pa2g4a, Novel protein similar to human proliferation-associated 2G4 protein (PA2G4), Danio rerio

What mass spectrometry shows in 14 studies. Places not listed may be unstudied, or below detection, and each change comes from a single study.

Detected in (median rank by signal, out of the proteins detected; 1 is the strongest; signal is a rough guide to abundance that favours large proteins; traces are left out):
- PAC2 cells | #360 of 6400 (1 study)
- sperm | #320 of 4700 (1 study)
- embryo | #230 of 1500 (3 studies, 200 to 300)
- liver | #640 of 5200 (1 study)
- larval trunk | #830 of 5700 (1 study)
- larva | #420 of 1300 (1 study)
- atrium | #1100 of 5300 (1 study)
- ventricle | #1100 of 5000 (1 study)
- endothelial cells | #740 of 2000 (1 study)
- eye | #920 of 2700 (1 study)
- testis | #630 of 1100 (1 study)
- gastrointestinal tract | #1000 of 1700 (1 study)

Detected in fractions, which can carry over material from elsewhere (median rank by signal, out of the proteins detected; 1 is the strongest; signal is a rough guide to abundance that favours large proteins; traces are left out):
- lens, cortex | #250 of 1600 (1 study)
- lens, nucleus | #340 of 1500 (1 study)

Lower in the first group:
- zebrafish PAC2 embryonic cell line cultured cells | day 28 (late stationary phase) vs day 4 (early exponential phase) | 1.6x (n=3)
- zebrafish PAC2 embryonic cell line cultured cells | day 18 (early stationary phase) vs day 7 (mid-exponential phase) | 1.5x (n=3)